RIOK2 Non-specific serine/threonine protein kinase in Gallus gallus

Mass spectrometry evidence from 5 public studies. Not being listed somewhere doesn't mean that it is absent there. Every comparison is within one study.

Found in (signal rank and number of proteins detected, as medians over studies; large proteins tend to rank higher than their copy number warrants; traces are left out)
• midbrain | no. 1700 of 5800 (1 study)
• DT40 cells | no. 2200 of 5100 (2 studies, 1800 to 2700)
• bursa of Fabricius (Gallus gallus with Reticuloendotheliosis virus) | no. 2600 of 5600 (1 study)
• chondrogenic micromass culture | no. 3300 of 5900 (1 study)

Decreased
• chondrogenic micromass cultures from chicken embryonic limb bud chondroprogenitor cells | day 15 vs day 1 of chondrogenic culture | 1.7-fold (n=3)